**8-amino-7-oxononanoate synthase (ZMO1270) in Zymomonas mobilis**

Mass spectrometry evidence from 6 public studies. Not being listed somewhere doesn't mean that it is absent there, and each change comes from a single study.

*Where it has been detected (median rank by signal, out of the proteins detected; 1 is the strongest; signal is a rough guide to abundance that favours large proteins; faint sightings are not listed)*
- cultured cells [#270 of 1500 (6 studies, 51 to 430)]

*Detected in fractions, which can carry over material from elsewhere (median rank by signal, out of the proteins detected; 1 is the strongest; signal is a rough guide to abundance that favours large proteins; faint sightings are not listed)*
- cultured cells, culture medium [#250 of 1200 (1 study)]

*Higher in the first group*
- Zymomonas mobilis ZM4 cultures grown anaerobically | 100% hydrolysate vs minimal medium | 2.2-fold (n=3)

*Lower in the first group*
- extracellular fraction (culture supernatant) of Zymomonas mobilis ZM4 expressing Caulobacter crescentus glycosyl hydrolase GH3 | cellobiose-adapted growth vs glucose growth | 1.8-fold (n=3)
- extracellular fraction (culture supernatant) of Zymomonas mobilis ZM4 expressing Caulobacter crescentus glycosyl hydrolase GH3 | sucrose-adapted growth vs glucose growth | 1.7-fold (n=3)